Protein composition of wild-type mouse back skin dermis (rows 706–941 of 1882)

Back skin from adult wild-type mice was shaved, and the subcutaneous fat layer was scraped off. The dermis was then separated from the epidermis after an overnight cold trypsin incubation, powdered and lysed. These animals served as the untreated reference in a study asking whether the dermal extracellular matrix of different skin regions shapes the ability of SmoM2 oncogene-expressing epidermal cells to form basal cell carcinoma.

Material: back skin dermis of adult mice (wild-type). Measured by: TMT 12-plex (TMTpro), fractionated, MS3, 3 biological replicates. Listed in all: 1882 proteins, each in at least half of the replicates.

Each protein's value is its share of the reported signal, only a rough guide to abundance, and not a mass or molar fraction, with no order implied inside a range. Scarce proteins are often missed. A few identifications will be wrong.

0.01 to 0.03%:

| gene name | protein name |
| --- | --- |
| A1bg | Alpha-1B-glycoprotein |
| Aars1 | Alanine--tRNA ligase, cytoplasmic |
| Acads | Short-chain specific acyl-CoA dehydrogenase, mitochondrial |
| Acsf2 | Medium-chain acyl-CoA ligase ACSF2, mitochondrial |
| Acta2/Actc1/Actg2 | Actin, aortic smooth muscle |
| Actr1a | Alpha-centractin |
| Add1 | Alpha-adducin |
| Ak3 | GTP:AMP phosphotransferase AK3, mitochondrial |
| Aldh9a1 | 4-trimethylaminobutyraldehyde dehydrogenase |
| Ano6 | Anoctamin-6 |
| Anxa7 | Annexin A7 |
| Aox4 | Aldehyde oxidase 4 |
| Ap1g1 | AP-1 complex subunit gamma-1 |
| Ap1m1 | AP-1 complex subunit mu-1 |
| Ap2s1 | AP-2 complex subunit sigma |
| Apex1 | DNA repair nuclease/redox regulator APEX1 |
| Apoe | Apolipoprotein E |
| Arih1 | E3 ubiquitin-protein ligase ARIH1 |
| Arl8a | ADP-ribosylation factor-like protein 8A |
| Ass1 | Argininosuccinate synthase |
| Atp1a2/Atp1a3 | Sodium/potassium-transporting ATPase subunit alpha-2 |
| Atp2b1 | Plasma membrane calcium-transporting ATPase 1 |
| Atp2b4 | Plasma membrane calcium-transporting ATPase 4 |
| Atp5me | ATP synthase F(0) complex subunit e, mitochondrial |
| Atp5mk | ATP synthase F(0) complex subunit k, mitochondrial |
| Atp6v1d | V-type proton ATPase subunit D |
| B2m | Beta-2-microglobulin |
| Bcap31 | B-cell receptor-associated protein 31 |
| Bsg | Basigin |
| Calu | Calumenin |
| Capns1/Capns2 | Calpain small subunit 1 |
| Cbr1 | Carbonyl reductase [NADPH] 1 |
| Ccdc93 | Coiled-coil domain-containing protein 93 |
| Cd9 | CD9 antigen |
| Cdh13 | Cadherin-13 |
| Cdsn | Corneodesmosin |
| Cnpy2 | Protein canopy homolog 2 |
| Col4a6 | Collagen, type IV, alpha 6 |
| Col6a6 | Collagen alpha-6(VI) chain |
| Coro1c | Coronin-1C |
| Cox5b | Cytochrome c oxidase subunit 5B, mitochondrial |
| Cpne2 | Copine-2 |
| Cpne8/Cpne5 | Copine-8 |
| Cse1l | Exportin-2 |
| Csnk1a1 | Casein kinase I isoform alpha |
| Ctnna1 | Catenin alpha-1 |
| D1Pas1/Ddx3x/Ddx3y | Putative ATP-dependent RNA helicase Pl10 |
| Dars1 | Aspartate--tRNA ligase, cytoplasmic |
| Ddah1 | N(G),N(G)-dimethylarginine dimethylaminohydrolase 1 |
| Ddx1 | ATP-dependent RNA helicase DDX1 |
| Ddx21 | Nucleolar RNA helicase 2 |
| Ddx6 | Probable ATP-dependent RNA helicase DDX6 |
| Dlst | Dihydrolipoyllysine-residue succinyltransferase component of 2-oxoglutarate dehydrogenase complex, mitochondrial |
| Dnah10 | Dynein, axonemal, heavy chain 10 |
| Dnajb11 | DnaJ homolog subfamily B member 11 |
| Dsc3 | Desmocollin-3 |
| Dysf | Dysferlin |
| Eci1 | Enoyl-CoA delta isomerase 1, mitochondrial |
| Eftud2 | 116 kDa U5 small nuclear ribonucleoprotein component |
| Eif3a | Eukaryotic translation initiation factor 3 subunit A |
| Eif4a3 | Eukaryotic initiation factor 4A-III |
| Eif4g1 | Eukaryotic translation initiation factor 4 gamma 1 |
| Emc1 | ER membrane protein complex subunit 1 |
| F5 | Coagulation factor V |
| Farsa | Phenylalanine--tRNA ligase alpha subunit |
| Fcgbp | Mucin-2 |
| G6pdx | Glucose-6-phosphate 1-dehydrogenase X |
| Gcn1 | Stalled ribosome sensor GCN1 |
| Glrx | Glutaredoxin-1 |
| Gm2a | Ganglioside GM2 activator |
| Gmps | GMP synthase [glutamine-hydrolyzing] |
| Gng5 | Guanine nucleotide-binding protein G(I)/G(S)/G(O) subunit gamma-5 |
| Gpd1 | Glycerol-3-phosphate dehydrogenase [NAD(+)], cytoplasmic |
| Hacd3 | Very-long-chain (3R)-3-hydroxyacyl-CoA dehydratase 3 |
| Hdgf | Hepatoma-derived growth factor |
| Hibadh | 3-hydroxyisobutyrate dehydrogenase, mitochondrial |
| Hmgcs1 | Hydroxymethylglutaryl-CoA synthase, cytoplasmic |
| Hspa12b | Heat shock 70 kDa protein 12B |
| Hyou1 | Hypoxia up-regulated protein 1 |
| Iars2 | Isoleucine--tRNA ligase, mitochondrial |
| Itga5 | Integrin alpha-5 |
| Itga6 | Integrin alpha-6 |
| Itih1 | Inter-alpha-trypsin inhibitor heavy chain H1 |
| Itpr3 | Inositol 1,4,5-trisphosphate-gated calcium channel ITPR3 |
| Kars1 | Lysine--tRNA ligase |
| Kif5b/Kif5c | Kinesin-1 heavy chain |
| Lpcat3 | Lysophospholipid acyltransferase 5 |
| Ltbp4 | Latent-transforming growth factor beta-binding protein 4 |
| Mapre1 | Microtubule-associated protein RP/EB family member 1 |
| Mat2a | S-adenosylmethionine synthase isoform type-2 |
| Me1 | NADP-dependent malic enzyme |
| Mgst1 | Microsomal glutathione S-transferase 1 |
| Mob1a/Mob1b | MOB kinase activator 1A |
| Mtarc2 | Mitochondrial amidoxime reducing component 2 |
| Mthfd1l | Monofunctional C1-tetrahydrofolate synthase, mitochondrial |
| Naglu | Alpha-N-acetylglucosaminidase |
| Ncam1 | Neural cell adhesion molecule 1 |
| Ndufa5 | NADH dehydrogenase [ubiquinone] 1 alpha subcomplex subunit 5 |
| Ndufb10 | NADH dehydrogenase [ubiquinone] 1 beta subcomplex subunit 10 |
| Ndufs4 | NADH dehydrogenase [ubiquinone] iron-sulfur protein 4, mitochondrial |
| Nefm | Neurofilament medium polypeptide |
| Nipsnap3b | Protein NipSnap homolog 3B |
| Nop56 | Nucleolar protein 56 |
| Nras/Kras/Hras | GTPase NRas |
| Nsdhl | Sterol-4-alpha-carboxylate 3-dehydrogenase, decarboxylating |
| Opa1 | Dynamin-like GTPase OPA1, mitochondrial |
| Paics | Bifunctional phosphoribosylaminoimidazole carboxylase/phosphoribosylaminoimidazole succinocarboxamide synthetase |
| Pdhx | Pyruvate dehydrogenase protein X component, mitochondrial |
| Pdlim5 | PDZ and LIM domain protein 5 |
| Pgrmc1 | Membrane-associated progesterone receptor component 1 |
| Pitrm1 | Presequence protease, mitochondrial |
| Plg | Plasminogen |
| Plgrkt | Plasminogen receptor (KT) |
| Por | NADPH--cytochrome P450 reductase |
| Ppic | Peptidyl-prolyl cis-trans isomerase C |
| Ppt1 | Palmitoyl-protein thioesterase 1 |
| Prkcsh | Glucosidase 2 subunit beta |
| Prmt1 | Protein arginine N-methyltransferase 1 |
| Prpf8 | Pre-mRNA-processing-splicing factor 8 |
| Psmb2 | Proteasome subunit beta type-2 |
| Psmb7 | Proteasome subunit beta type-7 |
| Psmb9 | Proteasome subunit beta type-9 |
| Psmc2 | 26S proteasome regulatory subunit 7 |
| Psmc4 | 26S proteasome regulatory subunit 6B |
| Psmd11 | 26S proteasome non-ATPase regulatory subunit 11 |
| Pura | Transcriptional activator protein Pur-alpha |
| Pygl | Glycogen phosphorylase, liver form |
| Rac1/Rac2/Rac3 | Ras-related C3 botulinum toxin substrate 1 |
| Rangap1 | Ran GTPase-activating protein 1 |
| Rcn1 | Reticulocalbin-1 |
| Rpl11 | Large ribosomal subunit protein uL5 |
| Rpl13 | Large ribosomal subunit protein eL13 |
| Rpl19 | Large ribosomal subunit protein eL19 |
| Rpl28 | Large ribosomal subunit protein eL28 |
| Rsu1 | Ras suppressor protein 1 |
| S100a14 | Protein S100-A14 |
| Sardh | Sarcosine dehydrogenase, mitochondrial |
| Scarb2 | Lysosome membrane protein 2 |
| Sdr16c6 | Short-chain dehydrogenase/reductase family 16C member 6 |
| Sec22b | Vesicle-trafficking protein SEC22b |
| Sec62 | Translocation protein SEC62 |
| Serpina3i | Serine (or cysteine) peptidase inhibitor, clade A, member 3I |
| Serpinb2 | Plasminogen activator inhibitor 2, macrophage |
| Serpinf1 | Pigment epithelium-derived factor |
| Slc1a5 | Neutral amino acid transporter B(0) |
| Slc25a11 | Mitochondrial 2-oxoglutarate/malate carrier protein |
| Slc25a20 | Mitochondrial carnitine/acylcarnitine carrier protein |
| Slc25a3 | Solute carrier family 25 member 3 |
| Snd1 | Staphylococcal nuclease domain-containing protein 1 |
| Snrnp200 | U5 small nuclear ribonucleoprotein 200 kDa helicase |
| Snrpa | U1 small nuclear ribonucleoprotein A |
| Snx6 | Sorting nexin-6 |
| Srsf6 | Serine/arginine-rich splicing factor 6 |
| Ssbp1 | Single-stranded DNA-binding protein, mitochondrial |
| Ssr4 | Translocon-associated protein subunit delta |
| Strap | Serine-threonine kinase receptor-associated protein |
| Stt3a | Dolichyl-diphosphooligosaccharide--protein glycosyltransferase subunit STT3A |
| Sub1 | Activated RNA polymerase II transcriptional coactivator p15 |
| Tagln2 | Transgelin-2 |
| Tecr | Very-long-chain enoyl-CoA reductase |
| Tln2 | Talin-2 |
| Tm9sf3 | Transmembrane 9 superfamily member 3 |
| Tm9sf4 | Transmembrane 9 superfamily member 4 |
| Top2b | DNA topoisomerase 2-beta |
| Uggt1 | UDP-glucose:glycoprotein glucosyltransferase 1 |
| Vars1 | Valine--tRNA ligase |
| Vps13c | Intermembrane lipid transfer protein VPS13C |
| Wdr5 | WD repeat-containing protein 5 |

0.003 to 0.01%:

| gene name | protein name |
| --- | --- |
| Acat3 | Acetyl-Coenzyme A acetyltransferase 3 |
| Adam10 | Disintegrin and metalloproteinase domain-containing protein 10 |
| Agk | Acylglycerol kinase, mitochondrial |
| Arl6ip1 | ADP-ribosylation factor-like protein 6-interacting protein 1 |
| Arsb | Arylsulfatase B |
| Ca5b | Carbonic anhydrase 5B, mitochondrial |
| Cd109 | CD109 antigen |
| Clint1 | Clathrin interactor 1 |
| Cltb | Clathrin light chain B |
| Cotl1 | Coactosin-like protein |
| Cpt1a | Carnitine O-palmitoyltransferase 1, liver isoform |
| Cpt2 | Carnitine O-palmitoyltransferase 2, mitochondrial |
| Cr1l | Complement component receptor 1-like protein |
| Ctnnd1 | Catenin delta-1 |
| Ctps1 | CTP synthase 1 |
| Dusp14 | Dual specificity protein phosphatase 14 |
| Eif3e | Eukaryotic translation initiation factor 3 subunit E |
| Eln | Elastin |
| Elob | Elongin-B |
| Esyt2 | Extended synaptotagmin-2 |
| Frem2 | FRAS1-related extracellular matrix protein 2 |
| Glipr2 | Golgi-associated plant pathogenesis-related protein 1 |
| Hnrnpm | Heterogeneous nuclear ribonucleoprotein M |
| Ifi47 | GTP-binding protein |
| Impdh2 | Inosine-5'-monophosphate dehydrogenase 2 |
| Lmnb1 | Lamin-B1 |
| Lrpap1 | Alpha-2-macroglobulin receptor-associated protein |
| Luc7l/Luc7l2 | Putative RNA-binding protein Luc7-like 1 |
| Lypla1 | Acyl-protein thioesterase 1 |
| Mapk3 | Mitogen-activated protein kinase 3 |
| Mccc1 | Methylcrotonoyl-CoA carboxylase subunit alpha, mitochondrial |
| Mical1 | [F-actin]-monooxygenase MICAL1 |
| Mtch2 | Mitochondrial carrier homolog 2 |
| Naalad2 | N-acetylated-alpha-linked acidic dipeptidase 2 |
| Plbd1 | Phospholipase B-like 1 |
| Plpp3 | Phospholipid phosphatase 3 |
| Pnp | Purine nucleoside phosphorylase |
| Pon1 | Serum paraoxonase/arylesterase 1 |
| Ppih | Peptidyl-prolyl cis-trans isomerase H |
| Ppp2r1a | Serine/threonine-protein phosphatase 2A 65 kDa regulatory subunit A alpha isoform |
| Psma5 | Proteasome subunit alpha type-5 |
| Psmb6 | Proteasome subunit beta type-6 |
| Ptbp1 | Polypyrimidine tract-binding protein 1 |
| Rad23b | UV excision repair protein RAD23 homolog B |
| Rexo2 | Oligoribonuclease, mitochondrial |
| Rpl22 | Large ribosomal subunit protein eL22 |
| Rpl26 | Large ribosomal subunit protein uL24 |
| Rps24 | Small ribosomal subunit protein eS24 |
| S100a16 | Protein S100-A16 |
| Samm50 | Sorting and assembly machinery component 50 homolog |
| Sec24d | SEC24 homolog D, COPII coat complex component |
| Septin5 | Septin-5 |
| Septin8 | Septin-8 |
| Serpina1b | Alpha-1-antitrypsin 1-2 |
| Slc25a10 | Mitochondrial dicarboxylate carrier |
| Slc27a4 | Long-chain fatty acid transport protein 4 |
| Smc1a | Structural maintenance of chromosomes protein 1A |
| Snrpd1 | Small nuclear ribonucleoprotein Sm D1 |
| Snrpd2 | Small nuclear ribonucleoprotein Sm D2 |
| Snrpd3 | Small nuclear ribonucleoprotein Sm D3 |
| Snx5 | Sorting nexin-5 |
| St13 | Hsc70-interacting protein |
| Stat3 | Signal transducer and activator of transcription 3 |
| Tfam | Transcription factor A, mitochondrial |
| Tgm1 | Protein-glutamine gamma-glutamyltransferase K |
| Tpp2 | Tripeptidyl-peptidase 2 |
| Tspo | Translocator protein |
| Ugdh | UDP-glucose 6-dehydrogenase |